**Isoquinoline**

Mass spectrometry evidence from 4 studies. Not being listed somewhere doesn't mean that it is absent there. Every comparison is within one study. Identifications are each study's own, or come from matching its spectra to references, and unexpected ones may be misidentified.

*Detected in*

• blood plasma (Homo sapiens) [2 studies]
• fruit (Eriobotrya japonica) [1 study]
• blood serum (Mus musculus) [1 study]